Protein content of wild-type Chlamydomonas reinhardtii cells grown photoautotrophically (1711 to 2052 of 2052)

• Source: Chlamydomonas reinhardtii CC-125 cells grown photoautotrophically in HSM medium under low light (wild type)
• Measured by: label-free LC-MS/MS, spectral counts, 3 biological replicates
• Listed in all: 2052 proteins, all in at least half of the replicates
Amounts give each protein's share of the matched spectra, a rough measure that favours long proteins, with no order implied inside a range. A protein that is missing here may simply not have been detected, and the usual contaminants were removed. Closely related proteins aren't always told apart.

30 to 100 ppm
• CHLRE_01g000850v5 (Uncharacterized protein)
• CHLRE_01g002050v5 (Acid phosphatase)
• CHLRE_01g002451v5 (C2 domain-containing protein)
• CHLRE_01g005850v5 (Corrinoid adenosyltransferase MMAB)
• CHLRE_01g011300v5 (Carboxypeptidase)
• CHLRE_01g012800v5 (Uncharacterized protein)
• CHLRE_01g019600v5 (Uncharacterized protein)
• CHLRE_01g022350v5 (ATP-dependent RNA helicase)
• CHLRE_01g025350v5 (YdbS-like PH domain-containing protein)
• CHLRE_01g027150v5 (Uncharacterized protein)
• CHLRE_01g028101v5 (Uncharacterized protein)
• CHLRE_01g028850v5 (Uncharacterized protein)
• CHLRE_01g030550v5 (UBA domain-containing protein)
• CHLRE_01g032600v5 (Uncharacterized protein)
• CHLRE_01g032700v5 (Uncharacterized protein)
• CHLRE_01g036200v5 (Protein phosphatase)
• CHLRE_01g039650v5 (Peptide deformylase)
• CHLRE_01g045600v5 (non-specific serine/threonine protein kinase)
• CHLRE_01g047700v5 (peptidylprolyl isomerase)
• CHLRE_01g052050v5 (Ubiquinol-cytochrome c chaperone domain-containing protein)
• CHLRE_01g054700v5 (Uncharacterized protein)
• CHLRE_01g056331v5 (DJ-1/PfpI domain-containing protein)
• CHLRE_01g057061v5 (Uncharacterized protein)
• CHLRE_02g077650v5 (Tyrosine specific protein phosphatases domain-containing protein)
• CHLRE_02g079300v5 (Uncharacterized protein)
• CHLRE_02g083850v5 (Uncharacterized protein)
• CHLRE_02g084750v5 (RRM domain-containing protein)
• CHLRE_02g086887v5 (Peptidase S59 domain-containing protein)
• CHLRE_02g092250v5 (peptidylprolyl isomerase)
• CHLRE_02g095044v5 (CCHC-type domain-containing protein)
• CHLRE_02g095080v5 (Band 7 domain-containing protein)
• CHLRE_02g105500v5 (Peptidase M20 dimerisation domain-containing protein)
• CHLRE_02g107450v5 (sulfate adenylyltransferase)
• CHLRE_02g110350v5 (C2 domain-containing protein)
• CHLRE_02g112150v5 (Phospholipase B-like)
• CHLRE_02g113100v5 (Mitochondrial pyruvate carrier)
• CHLRE_02g113600v5 (Protein kinase domain-containing protein)
• CHLRE_02g118900v5 (Metal-dependent protein hydrolase)
• CHLRE_02g142650v5 (Pherophorin domain-containing protein)
• CHLRE_02g143667v5 (Plastid lipid-associated protein/fibrillin conserved domain-containing protein)
• CHLRE_02g144500v5 (K Homology domain-containing protein)
• CHLRE_03g144204v5 (Glycolipid transfer protein domain-containing protein)
• CHLRE_03g144707v5 (phosphoglucomutase (alpha-D-glucose-1,6-bisphosphate-dependent))
• CHLRE_03g153750v5 (SnoaL-like domain-containing protein)
• CHLRE_03g154600v5 (Uncharacterized protein)
• CHLRE_03g155650v5 (Clathrin light chain)
• CHLRE_03g155850v5 (SPOC domain-containing protein)
• CHLRE_03g164650v5 (SET domain-containing protein)
• CHLRE_03g168550v5 (Amino acid transporter transmembrane domain-containing protein)
• CHLRE_03g173000v5 (Uncharacterized protein)
• CHLRE_03g176550v5 (Protein arginine N-methyltransferase)
• CHLRE_03g177500v5 (HVA22-like protein)
• CHLRE_03g178250v5 (NADH:ubiquinone oxidoreductase 13 kD-like subunit)
• CHLRE_03g180300v5 (Uncharacterized protein)
• CHLRE_03g181200v5 (methylcrotonoyl-CoA carboxylase)
• CHLRE_03g182500v5 (Signal recognition particle subunit SRP72)
• CHLRE_03g182900v5 (Uncharacterized protein)
• CHLRE_03g184550v5 (DUF1995 domain-containing protein)
• CHLRE_03g196550v5 (ABM domain-containing protein)
• CHLRE_03g199423v5 (Dihydroorotate dehydrogenase (quinone), mitochondrial)
• CHLRE_03g201400v5 (PPM-type phosphatase domain-containing protein)
• CHLRE_03g204150v5 (Intraflagellar transport protein 80)
• CHLRE_03g204350v5 (ATP-dependent Clp protease proteolytic subunit)
• CHLRE_03g205550v5 (Uncharacterized protein)
• CHLRE_03g206550v5 (Uncharacterized protein)
• CHLRE_03g208000v5 (Single-stranded DNA binding protein Ssb-like OB fold domain-containing protein)
• CHLRE_03g213313v5 (Uncharacterized protein)
• CHLRE_04g213251v5 (Uncharacterized protein)
• CHLRE_04g213985v5 (J domain-containing protein)
• CHLRE_04g215600v5 (Thiol methyltransferase 2)
• CHLRE_04g216350v5 (NADP-dependent oxidoreductase domain-containing protein)
• CHLRE_04g217800v5 (Uncharacterized protein)
• CHLRE_04g217910v5 (Uncharacterized protein)
• CHLRE_04g217933v5 (Uncharacterized protein)
• CHLRE_04g221350v5 (OCRE domain-containing protein)
• CHLRE_04g221550v5 (Uncharacterized protein)
• CHLRE_04g225400v5 (Uncharacterized protein)
• CHLRE_04g225900v5 (Uncharacterized protein)
• CHLRE_04g228350v5 (Dihydrolipoamide acetyltransferase component of pyruvate dehydrogenase complex)
• CHLRE_04g232602v5 (Thioredoxin domain-containing protein)
• CHLRE_05g233300v5 (diphthine methyl ester synthase)
• CHLRE_05g234652v5 (CobW C-terminal domain-containing protein)
• CHLRE_05g237050v5 (Uncharacterized protein)
• CHLRE_05g240300v5 (Uncharacterized protein)
• CHLRE_05g240800v5 (Uncharacterized protein)
• CHLRE_05g241850v5 (ATP citrate synthase)
• CHLRE_06g251100v5 (Glycylpeptide N-tetradecanoyltransferase)
• CHLRE_06g255400v5 (Uncharacterized protein)
• CHLRE_06g258850v5 (Stage V sporulation protein S)
• CHLRE_06g259401v5 (Methyltransferase domain-containing protein)
• CHLRE_06g259600v5 (Uncharacterized protein)
• CHLRE_06g259800v5 (MI domain-containing protein)
• CHLRE_06g260850v5 (Uncharacterized protein)
• CHLRE_06g261650v5 (Prefoldin subunit 3)
• CHLRE_06g262050v5 (Aldose 1-epimerase)
• CHLRE_06g263800v5 (Uncharacterized protein)
• CHLRE_06g267100v5 (Signal recognition particle subunit SRP68)
• CHLRE_06g267200v5 (NADH:ubiquinone oxidoreductase 20,9 kD-like subunit)
• CHLRE_06g268200v5 (Uncharacterized protein)
• CHLRE_06g271700v5 (Peptidase M20 dimerisation domain-containing protein)
• CHLRE_06g273050v5 (Uncharacterized protein)
• CHLRE_06g273250v5 (Glycerol-3-phosphate acyltransferase)
• CHLRE_06g273500v5 (Apyrase)
• CHLRE_06g273750v5 (ABC transporter domain-containing protein)
• CHLRE_06g274700v5 (Ubiquitin thioesterase OTU)
• CHLRE_06g275450v5 (Protein kinase domain-containing protein)
• CHLRE_06g277200v5 (Dethiobiotin synthase)
• CHLRE_06g278117v5 (Haloacid dehalogenase)
• CHLRE_06g278142v5 (Uncharacterized protein)
• CHLRE_06g278175v5 (Uncharacterized protein)
• CHLRE_06g278183v5 (Uncharacterized protein)
• CHLRE_06g278203v5 (Uncharacterized protein)
• CHLRE_06g278300v5 (ALA-interacting subunit)
• CHLRE_06g279750v5 (Methionine aminopeptidase)
• CHLRE_06g283800v5 (Uncharacterized protein)
• CHLRE_06g285150v5 (L-ascorbate peroxidase)
• CHLRE_06g292000v5 (VHS domain-containing protein)
• CHLRE_06g293250v5 (C-CAP/cofactor C-like domain-containing protein)
• CHLRE_06g296600v5 (Lumazine-binding domain-containing protein)
• CHLRE_06g297750v5 (Splicing factor 3a, subunit 3)
• CHLRE_06g298300v5 (PROP1-like PPR domain-containing protein)
• CHLRE_06g298600v5 (MYND-type domain-containing protein)
• CHLRE_06g300800v5 (Uncharacterized protein)
• CHLRE_06g304300v5 (Proteasome endopeptidase complex)
• CHLRE_06g307450v5 (Splicing factor 3A subunit 1)
• CHLRE_06g308350v5 (Serine/threonine-protein phosphatase)
• CHLRE_06g308950v5 (Reticulon-like protein)
• CHLRE_06g309350v5 (Uncharacterized protein)
• CHLRE_06g309717v5 (Fe-S metabolism associated domain-containing protein)
• CHLRE_06g310050v5 (CAAX prenyl protease 2/Lysostaphin resistance protein A-like domain-containing protein)
• CHLRE_07g315150v5 (Uncharacterized protein)
• CHLRE_07g319550v5 (FIST C-domain domain-containing protein)
• CHLRE_07g320900v5 (Phytanoyl-CoA dioxygenase)
• CHLRE_07g320950v5 (Alfin N-terminal domain-containing protein)
• CHLRE_07g321850v5 (Activator of Hsp90 ATPase AHSA1-like N-terminal domain-containing protein)
• CHLRE_07g324550v5 (Putative D-lactate dehydrogenase)
• CHLRE_07g329000v5 (Uncharacterized protein)
• CHLRE_07g332500v5 (Glycosyltransferase)
• CHLRE_07g339750v5 (Ferrochelatase)
• CHLRE_07g341100v5 (Uncharacterized protein)
• CHLRE_07g341550v5 (Uncharacterized protein)
• CHLRE_07g344050v5 (U3 small nucleolar RNA-associated protein 13 C-terminal domain-containing protein)
• CHLRE_07g344900v5 (Uncharacterized protein)
• CHLRE_07g350750v5 (Ubiquinol oxidase)
• CHLRE_07g352400v5 (Inositol polyphosphate-related phosphatase domain-containing protein)
• CHLRE_07g353550v5 (SUI1 domain-containing protein)
• CHLRE_08g358950v5 (MICOS complex subunit MIC60)
• CHLRE_08g362100v5 (PAS domain-containing protein)
• CHLRE_08g363100v5 (Chitin-binding type-2 domain-containing protein)
• CHLRE_08g368950v5 (3-dehydroquinate synthase, chloroplastic)
• CHLRE_08g374800v5 (tRNA (guanine-N(7)-)-methyltransferase non-catalytic subunit)
• CHLRE_08g378200v5 (NAD(P)H-hydrate epimerase)
• CHLRE_08g380300v5 (peptide-methionine (S)-S-oxide reductase)
• CHLRE_08g382300v5 (CCB4)
• CHLRE_08g384864v5 (SH3 domain-containing protein)
• CHLRE_08g385500v5 (Alpha-amylase)
• CHLRE_09g387393v5 (histone deacetylase)
• CHLRE_09g390282v5 (Uncharacterized protein)
• CHLRE_09g390801v5 (Radical SAM core domain-containing protein)
• CHLRE_09g392430v5 (Uncharacterized protein)
• CHLRE_09g393728v5 (SET domain-containing protein)
• CHLRE_09g395250v5 (Cilia- and flagella-associated protein 36)
• CHLRE_09g397993v5 (Flagellar associated protein)
• CHLRE_09g400400v5 (ER membrane protein complex subunit 3)
• CHLRE_09g402256v5 (Uncharacterized protein)
• CHLRE_09g403219v5 (DNA-directed RNA polymerases I, II, and III subunit RPABC1)
• CHLRE_09g404650v5 (Vacuolar protein sorting-associated protein 51 homolog)
• CHLRE_09g409801v5 (HD/PDEase domain-containing protein)
• CHLRE_09g410050v5 (Sodium/potassium exporting P-type ATPase 1)
• CHLRE_10g417950v5 (Ribosome biogenesis protein BOP1 homolog)
• CHLRE_10g418500v5 (Uncharacterized protein)
• CHLRE_10g420550v5 (C-terminal processing peptidase)
• CHLRE_10g423400v5 (tRNA-dihydrouridine(47) synthase [NAD(P)(+)])
• CHLRE_10g425700v5 (Uncharacterized protein)
• CHLRE_10g426400v5 (Thioredoxin domain-containing protein)
• CHLRE_10g428650v5 (Uncharacterized protein)
• CHLRE_10g431950v5 (Protein kinase domain-containing protein)
• CHLRE_10g432900v5 (NADP-dependent oxidoreductase domain-containing protein)
• CHLRE_10g435550v5 (Deoxyhypusine hydroxylase)
• CHLRE_10g438700v5 (Small-subunit processome Utp12 domain-containing protein)
• CHLRE_10g439150v5 (AAA+ ATPase domain-containing protein)
• CHLRE_10g439350v5 (Uncharacterized protein)
• CHLRE_10g442400v5 (G10 protein)
• CHLRE_10g444550v5 (Peptidase S49 domain-containing protein)
• CHLRE_10g450450v5 (Uncharacterized protein)
• CHLRE_10g450650v5 (C2 domain-containing protein)
• CHLRE_10g451400v5 (Molybdopterin biosynthesis protein CNX1)
• CHLRE_10g453900v5 (peptidylprolyl isomerase)
• CHLRE_10g454150v5 (Maltose O-acetyltransferase)
• CHLRE_10g454250v5 (peptidylprolyl isomerase)
• CHLRE_10g457700v5 (Protein kinase domain-containing protein)
• CHLRE_10g459500v5 (Nucleolar GTP-binding protein 1)
• CHLRE_10g462700v5 (Pre-mRNA cleavage factor Im 25 kDa subunit)
• CHLRE_10g462950v5 (Uncharacterized protein)
• CHLRE_10g466450v5 (RRM domain-containing protein)
• CHLRE_10g466500v5 (Uncharacterized protein)
• CHLRE_11g467575v5 (Clp R domain-containing protein)
• CHLRE_11g467597v5 (ABC transporter domain-containing protein)
• CHLRE_11g467616v5 (Intraflagellar transport protein 56)
• CHLRE_11g467688v5 (FAD-binding PCMH-type domain-containing protein)
• CHLRE_11g467773v5 (Uncharacterized protein)
• CHLRE_11g468350v5 (FAD-binding domain-containing protein)
• CHLRE_11g468550v5 (V-type proton ATPase subunit G)
• CHLRE_11g475050v5 (Uncharacterized protein)
• CHLRE_11g475850v5 (Uncharacterized protein)
• CHLRE_11g475900v5 (Endonuclease/exonuclease/phosphatase domain-containing protein)
• CHLRE_11g477100v5 (Uncharacterized protein)
• CHLRE_12g485150v5 (Glyceraldehyde-3-phosphate dehydrogenase)
• CHLRE_12g491500v5 (NEDD8-activating enzyme E1 catalytic subunit)
• CHLRE_12g493550v5 (Uncharacterized protein)
• CHLRE_12g498450v5 (RCC1-like domain-containing protein)
• CHLRE_12g499350v5 (Uncharacterized protein)
• CHLRE_12g507700v5 (THO complex subunit 2)
• CHLRE_12g509000v5 (Mitogen-activated protein kinase)
• CHLRE_12g510550v5 (Uncharacterized protein)
• CHLRE_12g510850v5 (Uncharacterized protein)
• CHLRE_12g513600v5 (Protein SGT1 homolog)
• CHLRE_12g513750v5 (Glutaredoxin domain-containing protein)
• CHLRE_12g515850v5 (DNA sliding clamp PCNA)
• CHLRE_12g519000v5 (phosphoribosylanthranilate isomerase)
• CHLRE_12g520350v5 (Aldehyde dehydrogenase domain-containing protein)
• CHLRE_12g520450v5 (ShKT domain-containing protein)
• CHLRE_12g522550v5 (Kinesin-like protein)
• CHLRE_12g524500v5 (Rubisco LSMT substrate-binding domain-containing protein)
• CHLRE_12g527050v5 (CRAL-TRIO domain-containing protein)
• CHLRE_12g529000v5 (Uncharacterized protein)
• CHLRE_12g530850v5 (Uncharacterized protein)
• CHLRE_12g534250v5 (Plastid lipid-associated protein/fibrillin conserved domain-containing protein)
• CHLRE_12g537671v5 (SNF2 super family)
• CHLRE_12g537850v5 (CCB2)
• CHLRE_12g538500v5 (Small-subunit processome Utp12 domain-containing protein)
• CHLRE_12g541550v5 (Ysc84 actin-binding domain-containing protein)
• CHLRE_12g541600v5 (Ysc84 actin-binding domain-containing protein)
• CHLRE_12g543100v5 (tRNA (adenine(58)-N(1))-methyltransferase non-catalytic subunit TRM6)
• CHLRE_12g544000v5 (NADP-dependent oxidoreductase domain-containing protein)
• CHLRE_12g546700v5 (RRM domain-containing protein)
• CHLRE_12g547300v5 (ABC transporter domain-containing protein)
• CHLRE_12g551900v5 (Uncharacterized protein)
• CHLRE_12g552850v5 (GCVT N-terminal domain-containing protein)
• CHLRE_12g554600v5 (Uncharacterized protein)
• CHLRE_12g556100v5 (RNA-polymerase II-associated protein 3-like C-terminal domain-containing protein)
• CHLRE_12g558400v5 (Queuine tRNA-ribosyltransferase catalytic subunit 1)
• CHLRE_12g558450v5 (spermidine synthase)
• CHLRE_13g561850v5 (Carbohydrate kinase PfkB domain-containing protein)
• CHLRE_13g562450v5 (Importin N-terminal domain-containing protein)
• CHLRE_13g564050v5 (PsbP C-terminal domain-containing protein)
• CHLRE_13g565750v5 (Tr-type G domain-containing protein)
• CHLRE_13g569250v5 (Uncharacterized protein)
• CHLRE_13g573150v5 (5'-nucleotidase)
• CHLRE_13g577450v5 (glycerol-3-phosphate dehydrogenase)
• CHLRE_13g578750v5 (dihydropyrimidine dehydrogenase (NADP(+)))
• CHLRE_13g579598v5 (starch synthase)
• CHLRE_13g579734v5 (Mannosyl-oligosaccharide glucosidase)
• CHLRE_13g579901v5 (Protease Do-like PDZ domain-containing protein)
• CHLRE_13g582201v5 (Nudix hydrolase domain-containing protein)
• CHLRE_13g585900v5 (Leucine aminopeptidase)
• CHLRE_13g592050v5 (allantoinase)
• CHLRE_13g592150v5 (DEAD-box ATP-dependent RNA helicase 21)
• CHLRE_14g608800v5 (Chlorophyll b reductase)
• CHLRE_14g609030v5 (CN hydrolase domain-containing protein)
• CHLRE_14g612633v5 (Pherophorin domain-containing protein)
• CHLRE_14g612800v5 (Uncharacterized protein)
• CHLRE_14g616250v5 (Coenzyme Q-binding protein COQ10 START domain-containing protein)
• CHLRE_14g617300v5 (Signal peptide peptidase)
• CHLRE_14g617600v5 (Protease Do-like PDZ domain-containing protein)
• CHLRE_14g618050v5 (Plastid lipid-associated protein/fibrillin conserved domain-containing protein)
• CHLRE_14g620300v5 (anthranilate synthase)
• CHLRE_14g620600v5 (Pherophorin domain-containing protein)
• CHLRE_14g628050v5 (Conserved oligomeric Golgi complex subunit 1)
• CHLRE_14g633650v5 (PRP1 splicing factor N-terminal domain-containing protein)
• CHLRE_15g637282v5 (Uncharacterized protein)
• CHLRE_15g639650v5 (RAP domain-containing protein)
• CHLRE_15g641200v5 (Mitochondrial substrate carrier protein)
• CHLRE_16g656300v5 (Dihydrodipicolinate reductase N-terminal domain-containing protein)
• CHLRE_16g658075v5 (Nudix hydrolase domain-containing protein)
• CHLRE_16g658450v5 (GTPase Der)
• CHLRE_16g659350v5 (Uncharacterized protein)
• CHLRE_16g662150v5 (CCB1)
• CHLRE_16g662600v5 (Uncharacterized protein)
• CHLRE_16g662750v5 (Globin)
• CHLRE_16g663500v5 (26S proteasome non-ATPase regulatory subunit 4 homolog)
• CHLRE_16g665200v5 (Uncharacterized protein)
• CHLRE_16g665400v5 (Small nuclear ribonucleoprotein Sm D1)
• CHLRE_16g665800v5 (Starch synthase, chloroplastic/amyloplastic)
• CHLRE_16g670050v5 (Oxysterol binding protein)
• CHLRE_16g670973v5 (Uncharacterized protein)
• CHLRE_16g674250v5 (RRM domain-containing protein)
• CHLRE_16g676450v5 (Uncharacterized protein)
• CHLRE_16g676600v5 (Methylenetetrahydrofolate reductase (NAD(P)H))
• CHLRE_16g676850v5 (AAA+ ATPase domain-containing protein)
• CHLRE_16g677850v5 (Uncharacterized protein)
• CHLRE_16g679600v5 (U2A'/phosphoprotein 32 family A C-terminal domain-containing protein)
• CHLRE_16g679669v5 (2-C-methyl-D-erythritol 4-phosphate cytidylyltransferase, chloroplastic)
• CHLRE_16g680900v5 (DNA-directed RNA polymerase subunit)
• CHLRE_16g682100v5 (Ketoreductase domain-containing protein)
• CHLRE_16g682750v5 (Uncharacterized protein)
• CHLRE_16g684300v5 (Fanciful K+ uptake-b family transporter)
• CHLRE_16g684650v5 (Uncharacterized protein)
• CHLRE_16g691552v5 (NADH:ubiquinone reductase (non-electrogenic))
• CHLRE_16g693202v5 (assimilatory sulfite reductase (ferredoxin))
• CHLRE_16g694500v5 (J domain-containing protein)
• CHLRE_16g695300v5 (THO complex subunit 1)
• CHLRE_16g695450v5 (RRM domain-containing protein)
• CHLRE_17g704850v5 (adenine phosphoribosyltransferase)
• CHLRE_17g705850v5 (PUA domain-containing protein)
• CHLRE_17g707500v5 (Translocase of chloroplast 159/132 membrane anchor domain-containing protein)
• CHLRE_17g710800v5 (NIF system FeS cluster assembly NifU C-terminal domain-containing protein)
• CHLRE_17g721250v5 (Uncharacterized protein)
• CHLRE_17g726000v5 (tRNA nucleotidyltransferase/poly(A) polymerase RNA and SrmB- binding domain-containing protein)
• CHLRE_17g726050v5 (Ubiquitin carboxyl-terminal hydrolase)
• CHLRE_17g727100v5 (GYF domain-containing protein)
• CHLRE_17g728150v5 (Uncharacterized protein)
• CHLRE_17g729200v5 (Calcium uniporter protein C-terminal domain-containing protein)
• CHLRE_17g731350v5 (Uncharacterized protein)
• CHLRE_17g732100v5 (Protein OSCP1)
• CHLRE_17g737050v5 (Rab-GAP TBC domain-containing protein)
• CHLRE_17g738200v5 (PRC-barrel domain-containing protein)
• CHLRE_17g742200v5 (Regulator of chromosome condensation)
• CHLRE_17g744447v5 (P-type ATPase A domain-containing protein)
• CHLRE_17g744997v5 (Uncharacterized protein)
• CHLRE_17g745097v5 (FAS1 domain-containing protein)
• CHLRE_17g745697v5 (Protein ENHANCED DISEASE RESISTANCE 2 C-terminal domain-containing protein)
• CHLRE_17g747247v5 (AAA+ ATPase domain-containing protein)
• CHLRE_19g750247v5 (NnrU domain-containing protein)
• CHLRE_19g751197v5 (Uncharacterized protein)
• CRD1 (Magnesium-protoporphyrin IX monomethyl ester [oxidative] cyclase 1, chloroplastic)
• Cre04.g222750.t1.1
• Cre06.g252700.t1.2
• Cre06.g254150.t1.2
• Cre06.g284200.t1.2
• Cre06.g296700.t1.2
• Cre09.g396600.t1.1
• Cre12.g494400.t1.2
• Cre13.g572700.t1.2
• Cre17.g702150.t1.2
• IFT27 (Intraflagellar transport protein 27)
• IFT81 (Intraflagellar transport protein 81)
• NP_958363.1_6 (ribosomal protein L20)
• NP_958411.1_54 (ribosomal protein S11)
• ODA1 (Outer dynein arm protein 1)
• PRMT1 (Protein arginine N-methyltransferase 1)
• Q39580 (Dynein 8 kDa light chain, flagellar outer arm)